**Sus scrofa NAA50 (N-alpha-acetyltransferase 50)**

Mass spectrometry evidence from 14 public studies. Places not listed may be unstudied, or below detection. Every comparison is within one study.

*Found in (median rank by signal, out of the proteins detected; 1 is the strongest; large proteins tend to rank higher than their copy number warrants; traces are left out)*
  left atrium [rank 660 of 5200 (1 study)]
  left ventricle [rank 690 of 5000 (1 study)]
  right atrium [rank 750 of 5200 (1 study)]
  right ventricle [rank 840 of 5000 (1 study)]
  pancreatic ductal organoids [rank 1300 of 8300 (1 study)]
  cecum [rank 1300 of 3500 (1 study)]
  pancreas [rank 2300 of 6500 (2 studies, 2300 to 2400)]
  duodenum [rank 1700 of 3500 (1 study)]
  pituitary gland [rank 2400 of 6400 (1 study)]
  skeletal muscle [rank 1700 of 3000 (1 study)]
  lung [rank 2200 of 4600 (1 study)]
  anterior pituitary cells [rank 2600 of 6400 (1 study)]
  liver [rank 2600 of 5600 (1 study)]
  longissimus dorsi muscle [rank 2700 of 5100 (1 study)]
  endometrium [rank 2900 of 5100 (1 study)]
  lung [rank 3300 of 6100 (1 study)]
  caudate nucleus [rank 3500 of 5100 (1 study)]